== ARHGAP45 Rho GTPase activating protein 45 in Gallus gallus ==

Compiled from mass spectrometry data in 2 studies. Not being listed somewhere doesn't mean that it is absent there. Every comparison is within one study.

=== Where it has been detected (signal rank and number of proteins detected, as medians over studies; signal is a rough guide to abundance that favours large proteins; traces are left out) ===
  bursa of Fabricius (Gallus gallus with Reticuloendotheliosis virus)  #350 of 5600 (1 study)
  DT40 cells  #900 of 4100 (1 study)

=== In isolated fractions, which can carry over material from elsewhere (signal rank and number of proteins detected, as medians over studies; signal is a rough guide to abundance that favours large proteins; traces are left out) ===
  DT40 cells, chromatin  #1100 of 4200 (1 study)